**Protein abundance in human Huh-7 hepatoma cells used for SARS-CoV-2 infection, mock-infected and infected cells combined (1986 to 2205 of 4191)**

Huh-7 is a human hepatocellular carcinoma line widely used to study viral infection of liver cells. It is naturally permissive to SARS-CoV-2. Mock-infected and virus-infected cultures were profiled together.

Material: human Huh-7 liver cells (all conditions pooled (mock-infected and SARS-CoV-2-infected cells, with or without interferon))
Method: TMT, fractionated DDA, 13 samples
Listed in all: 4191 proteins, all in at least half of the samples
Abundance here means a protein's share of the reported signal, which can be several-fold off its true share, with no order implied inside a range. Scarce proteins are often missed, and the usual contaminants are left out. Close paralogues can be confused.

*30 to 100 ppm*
ABCD3, ATP-binding cassette sub-family D member 3 [P28288]
ABI1, Abl interactor 1 [Q8IZP0]
ACADSB, Short/branched chain specific acyl-CoA dehydrogenase, mitochondrial [P45954]
ACY1, Aminoacylase-1 [Q03154]
ADA, Adenosine deaminase [P00813]
ADI1, Acireductone dioxygenase [Q9BV57]
AIP, AH receptor-interacting protein [O00170]
AKAP8, A-kinase anchor protein 8 [O43823]
ANKRD20A12P, Putative ankyrin repeat domain-containing protein 20A12 pseudogene [Q8NF67]
ANPEP, Aminopeptidase N [P15144]
AP1G1, AP-1 complex subunit gamma-1 [O43747]
APPL1, DCC-interacting protein 13-alpha [Q9UKG1]
ARID3B, AT-rich interactive domain-containing protein 3B [Q8IVW6]
ARPIN, Arpin [Q7Z6K5]
ASH2L, Set1/Ash2 histone methyltransferase complex subunit ASH2 [Q9UBL3]
ATG3, Ubiquitin-like-conjugating enzyme ATG3 [Q9NT62]
ATL2, Atlastin-2 [Q8NHH9]
ATP6V1G1, V-type proton ATPase subunit G 1 [O75348]
BET1L, BET1-like protein [Q9NYM9]
BNIP1, Vesicle transport protein SEC20 [Q12981]
BPNT1, 3'(2'),5'-bisphosphate nucleotidase 1 [O95861]
C11orf54, Ester hydrolase C11orf54 [Q9H0W9]
CAMSAP3, Calmodulin-regulated spectrin-associated protein 3 [Q9P1Y5]
CARD11, Caspase recruitment domain-containing protein 11 [Q9BXL7]
CARMIL1, F-actin-uncapping protein LRRC16A [Q5VZK9]
CC2D1B, Coiled-coil and C2 domain-containing protein 1B [Q5T0F9]
CCDC12, Coiled-coil domain-containing protein 12 [Q8WUD4]
CCDC9, Coiled-coil domain-containing protein 9 [Q9Y3X0]
CCDC93, Coiled-coil domain-containing protein 93 [Q567U6]
CCS, Copper chaperone for superoxide dismutase [O14618]
CD2BP2, CD2 antigen cytoplasmic tail-binding protein 2 [O95400]
CD9, CD9 antigen [P21926]
CDKN2AIPNL, CDKN2AIP N-terminal-like protein [Q96HQ2]
CELF2, CUGBP Elav-like family member 2 [O95319]
CETN2, Centrin-2 [P41208]
CHDH, Choline dehydrogenase, mitochondrial [Q8NE62]
CLPP, ATP-dependent Clp protease proteolytic subunit, mitochondrial [Q16740]
COMMD6, COMM domain-containing protein 6 [Q7Z4G1]
CST3, Cystatin-C [P01034]
CUL3, Cullin-3 [Q13618]
CYFIP1, Cytoplasmic FMR1-interacting protein 1 [Q7L576]
CYRIB, CYFIP-related Rac1 interactor B [Q9NUQ9]
DCP1A, mRNA-decapping enzyme 1A [Q9NPI6]
DCTD, Deoxycytidylate deaminase [P32321]
DHRS1, Dehydrogenase/reductase SDR family member 1 [Q96LJ7]
DHX16, Pre-mRNA-splicing factor ATP-dependent RNA helicase DHX16 [O60231]
DOCK7, Dedicator of cytokinesis protein 7 [Q96N67]
DSC2, Desmocollin-2 [Q02487]
DTD1, D-aminoacyl-tRNA deacylase 1 [Q8TEA8]
DUSP9, Dual specificity protein phosphatase 9 [Q99956]
ECI2, Enoyl-CoA delta isomerase 2 [O75521]
EDC4, Enhancer of mRNA-decapping protein 4 [Q6P2E9]
EEF1E1, Eukaryotic translation elongation factor 1 epsilon-1 [O43324]
EIF3F, Eukaryotic translation initiation factor 3 subunit F [O00303]
ELOA, Elongin-A [Q14241]
EMC7, Endoplasmic reticulum membrane protein complex subunit 7 [Q9NPA0]
EMC8, ER membrane protein complex subunit 8 [O43402]
EPB41, Protein 4.1 [P11171]
ERC1, ELKS/Rab6-interacting/CAST family member 1 [Q8IUD2]
ERVK3-1, Endogenous retrovirus group K3 member 1 [B3KNS4]
ESYT1, Extended synaptotagmin-1 [Q9BSJ8]
ESYT2, Extended synaptotagmin-2 [A0FGR8]
FAF1, FAS-associated factor 1 [Q9UNN5]
FAM114A2, Protein FAM114A2 [Q9NRY5]
FBLN1, Fibulin-1 [P23142]
FERMT2, Fermitin family homolog 2 [Q96AC1]
FILIP1L, Filamin A-interacting protein 1-like [Q4L180]
FKBP15, FK506-binding protein 15 [Q5T1M5]
FKBP8, Peptidyl-prolyl cis-trans isomerase FKBP8 [Q14318]
FTH1, Ferritin heavy chain [P02794]
GADD45GIP1, Large ribosomal subunit protein mL64 [Q8TAE8]
GALNT7, N-acetylgalactosaminyltransferase 7 [Q86SF2]
GCDH, Glutaryl-CoA dehydrogenase, mitochondrial [Q92947]
GNPNAT1, Glucosamine 6-phosphate N-acetyltransferase [Q96EK6]
GOLPH3, Golgi phosphoprotein 3 [Q9H4A6]
GRIPAP1, GRIP1-associated protein 1 [Q4V328]
GTF2E2, Transcription initiation factor IIE subunit beta [P29084]
H3-3A/H3-5, Histone H3.3 [P84243]
HAT1, Histone acetyltransferase type B catalytic subunit [O14929]
HMBS, Porphobilinogen deaminase [P08397]
IGF2, Insulin-like growth factor 2 [P01344]
IMP3, U3 small nucleolar ribonucleoprotein protein IMP3 [Q9NV31]
IMPDH1, Inosine-5'-monophosphate dehydrogenase 1 [P20839]
INF2, Inverted formin-2 [Q27J81]
ISCU, Iron-sulfur cluster assembly enzyme ISCU [Q9H1K1]
ISYNA1, Inositol-3-phosphate synthase 1 [Q9NPH2]
ITGA2, Integrin alpha-2 [P17301]
IVD, Isovaleryl-CoA dehydrogenase, mitochondrial [P26440]
KGD4, Alpha-ketoglutarate dehydrogenase component 4 [P82909]
KIAA1143, Uncharacterized protein KIAA1143 [Q96AT1]
KIAA1217, Sickle tail protein homolog [Q5T5P2]
KPNA2, Importin subunit alpha-1 [P52292]
KPNA6, Importin subunit alpha-7 [O60684]
LAMP1, Lysosome-associated membrane glycoprotein 1 [P11279]
LEMD2, LEM domain-containing protein 2 [Q8NC56]
LLGL1, Lethal(2) giant larvae protein homolog 1 [Q15334]
LLGL2, LLGL scribble cell polarity complex component 2 [Q6P1M3]
LRP2, Low-density lipoprotein receptor-related protein 2 [P98164]
LSM14A, Protein LSM14 homolog A [Q8ND56]
LSM6, U6 snRNA-associated Sm-like protein LSm6 [P62312]
LSM8, U6 snRNA-associated Sm-like protein LSm8 [O95777]
MAP1S, Microtubule-associated protein 1S [Q66K74]
MARCKSL1, MARCKS-related protein [P49006]
MARK2, Serine/threonine-protein kinase MARK2 [Q7KZI7]
MBD3, Methyl-CpG-binding domain protein 3 [O95983]
MFAP1, Microfibrillar-associated protein 1 [P55081]
MIF, Macrophage migration inhibitory factor [P14174]
MRPL11, Large ribosomal subunit protein uL11m [Q9Y3B7]
MRPL24, Large ribosomal subunit protein uL24m [Q96A35]
MRPL28, Large ribosomal subunit protein bL28m [Q13084]
MRPL49, Large ribosomal subunit protein mL49 [Q13405]
MRPS25, Small ribosomal subunit protein mS25 [P82663]
MT-ATP8, ATP synthase F(0) complex subunit 8 [P03928]
NAA35, N-alpha-acetyltransferase 35, NatC auxiliary subunit [Q5VZE5]
NAMPT, Nicotinamide phosphoribosyltransferase [P43490]
NDUFAB1, Acyl carrier protein, mitochondrial [O14561]
NDUFB1, NADH dehydrogenase [ubiquinone] 1 beta subcomplex subunit 1 [O75438]
NDUFS4, NADH dehydrogenase [ubiquinone] iron-sulfur protein 4, mitochondrial [O43181]
NDUFS7, NADH dehydrogenase [ubiquinone] iron-sulfur protein 7, mitochondrial [O75251]
NECTIN2, Nectin-2 [Q92692]
NEMF, Ribosome quality control complex subunit NEMF [O60524]
NOB1, RNA-binding protein NOB1 [Q9ULX3]
NOL11, Nucleolar protein 11 [Q9H8H0]
NTMT1, N-terminal Xaa-Pro-Lys N-methyltransferase 1 [Q9BV86]
NUDCD2, NudC domain-containing protein 2 [Q8WVJ2]
NUP205, Nuclear pore complex protein Nup205 [Q92621]
NUP35, Nucleoporin NUP35 [Q8NFH5]
OPTN, Optineurin [Q96CV9]
OTULIN, Ubiquitin thioesterase otulin [Q96BN8]
OXSR1, Serine/threonine-protein kinase OSR1 [O95747]
PAFAH1B3, Platelet-activating factor acetylhydrolase IB subunit alpha1 [Q15102]
PAK1IP1, p21-activated protein kinase-interacting protein 1 [Q9NWT1]
PARD6B, Partitioning defective 6 homolog beta [Q9BYG5]
PBXIP1, Pre-B-cell leukemia transcription factor-interacting protein 1 [Q96AQ6]
PDCL3, Phosducin-like protein 3 [Q9H2J4]
PDE12, 2',5'-phosphodiesterase 12 [Q6L8Q7]
PEF1, Peflin [Q9UBV8]
PGP, Glycerol-3-phosphate phosphatase [A6NDG6]
PIK3C2A, Phosphatidylinositol 4-phosphate 3-kinase C2 domain-containing subunit alpha [O00443]
PIP4K2C, Phosphatidylinositol 5-phosphate 4-kinase type-2 gamma [Q8TBX8]
PLOD2, Procollagen-lysine,2-oxoglutarate 5-dioxygenase 2 [O00469]
PODXL, Podocalyxin [O00592]
POFUT2, GDP-fucose protein O-fucosyltransferase 2 [Q9Y2G5]
POLR1E, DNA-directed RNA polymerase I subunit RPA49 [Q9GZS1]
POP1, Ribonucleases P/MRP protein subunit POP1 [Q99575]
PPP2R1B, Serine/threonine-protein phosphatase 2A 65 kDa regulatory subunit A beta isoform [P30154]
PPP2R5D, Serine/threonine-protein phosphatase 2A 56 kDa regulatory subunit delta isoform [Q14738]
PPP6R3, Serine/threonine-protein phosphatase 6 regulatory subunit 3 [Q5H9R7]
PRKACA, cAMP-dependent protein kinase catalytic subunit alpha [P17612]
PRMT1, Protein arginine N-methyltransferase 1 [Q99873]
PRRC2A, Protein PRRC2A [P48634]
PSMG1, Proteasome assembly chaperone 1 [O95456]
PTPN23, Tyrosine-protein phosphatase non-receptor type 23 [Q9H3S7]
PURA, Transcriptional activator protein Pur-alpha [Q00577]
RAB10, Ras-related protein Rab-10 [P61026]
RALB, Ras-related protein Ral-B [P11234]
RBM27, RNA-binding protein 27 [Q9P2N5]
RHOG, Rho-related GTP-binding protein RhoG [P84095]
RIC8A, Chaperone Ric-8A [Q9NPQ8]
RMDN1, Regulator of microtubule dynamics protein 1 [Q96DB5]
RNF40, E3 ubiquitin-protein ligase BRE1B [O75150]
ROCK1, Rho-associated protein kinase 1 [Q13464]
ROCK2, Rho-associated protein kinase 2 [O75116]
RPF2, Ribosome production factor 2 homolog [Q9H7B2]
RRP1, Ribosomal RNA processing protein 1 homolog A [P56182]
RRP12, RRP12-like protein [Q5JTH9]
RTF1, RNA polymerase-associated protein RTF1 homolog [Q92541]
SAR1A, Small COPII coat GTPase SAR1A [Q9NR31]
SCAF4, SR-related and CTD-associated factor 4 [O95104]
SCRIB, Protein scribble homolog [Q14160]
SDF2L1, Stromal cell-derived factor 2-like protein 1 [Q9HCN8]
SEC23A, Protein transport protein Sec23A [Q15436]
SERF2, Small EDRK-rich factor 2 [P84101]
SERPINB6, Serpin B6 [P35237]
SIN3A, Paired amphipathic helix protein Sin3a [Q96ST3]
SKIC8, Superkiller complex protein 8 [Q9GZS3]
SLC12A2, Solute carrier family 12 member 2 [P55011]
SLC25A1, Tricarboxylate transport protein, mitochondrial [P53007]
SLC25A11, Mitochondrial 2-oxoglutarate/malate carrier protein [Q02978]
SLC27A4, Long-chain fatty acid transport protein 4 [Q6P1M0]
SMARCE1, SWI/SNF-related matrix-associated actin-dependent regulator of chromatin subfamily E member 1 [Q969G3]
SMN1, Survival motor neuron protein [Q16637]
SMNDC1, Survival of motor neuron-related-splicing factor 30 [O75940]
SNX9, Sorting nexin-9 [Q9Y5X1]
SOAT1, Sterol O-acyltransferase 1 [P35610]
SPECC1L, Cytospin-A [Q69YQ0]
SRM, Spermidine synthase [P19623]
SRPK1, SRSF protein kinase 1 [Q96SB4]
SRSF5, Serine/arginine-rich splicing factor 5 [Q13243]
SSNA1, Microtubule nucleation factor SSNA1 [O43805]
STT3B, Dolichyl-diphosphooligosaccharide--protein glycosyltransferase subunit STT3B [Q8TCJ2]
SYNPO, Synaptopodin [Q8N3V7]
TACO1, Translational activator of cytochrome c oxidase 1 [Q9BSH4]
TBCE, Tubulin-specific chaperone E [Q15813]
THOC7, THO complex subunit 7 [Q6I9Y2]
TKFC, Triokinase/FMN cyclase [Q3LXA3]
TLK2, Serine/threonine-protein kinase tousled-like 2 [Q86UE8]
TMED10, Transmembrane emp24 domain-containing protein 10 [P49755]
TMEM214, Transmembrane protein 214 [Q6NUQ4]
TOMM22, Mitochondrial import receptor subunit TOM22 homolog [Q9NS69]
TRIP4, Activating signal cointegrator 1 [Q15650]
TRMT61A, tRNA (adenine(58)-N(1))-methyltransferase catalytic subunit TRMT61A [Q96FX7]
TRPV2, Transient receptor potential cation channel subfamily V member 2 [Q9Y5S1]
TSN, Translin [Q15631]
TTC4, Tetratricopeptide repeat protein 4 [O95801]
TUBG1/TUBG2, Tubulin gamma-1 chain [P23258]
TWF1, Twinfilin-1 [Q12792]
TXLNG, Gamma-taxilin [Q9NUQ3]
UBE2K, Ubiquitin-conjugating enzyme E2 K [P61086]
UBE2Z, Ubiquitin-conjugating enzyme E2 Z [Q9H832]
UBL5, Ubiquitin-like protein 5 [Q9BZL1]
UBR7, Putative E3 ubiquitin-protein ligase UBR7 [Q8N806]
VPS4A, Vacuolar protein sorting-associated protein 4A [Q9UN37]
WASL, Actin nucleation-promoting factor WASL [O00401]
WNK1, Serine/threonine-protein kinase WNK1 [Q9H4A3]
XPO5, Exportin-5 [Q9HAV4]
XRCC4, DNA repair protein XRCC4 [Q13426]
ZC3H11A/ZC3H11B, Zinc finger CCCH domain-containing protein 11A [O75152]
ZC3H4, Zinc finger CCCH domain-containing protein 4 [Q9UPT8]
ZNRD2, Protein ZNRD2 [O60232]